Title: PF3D7_1301600 – Erythrocyte binding antigen-140, Plasmodium falciparum

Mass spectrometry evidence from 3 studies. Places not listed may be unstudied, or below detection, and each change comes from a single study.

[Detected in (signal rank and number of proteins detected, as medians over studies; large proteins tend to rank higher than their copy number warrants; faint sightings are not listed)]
- cultured cells  #1300 of 3800 (2 studies, 700 to 2000)
- gametocytes  #1900 of 4300 (1 study)
- cultured cells (Plasmodium falciparum with Homo sapiens)  #1500 of 2500 (1 study)

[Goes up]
- DPL deletion vs wild type, day 9 [Plasmodium falciparum IGP2 gametocytes in cultured human red blood cells]: 1.8× (n=4)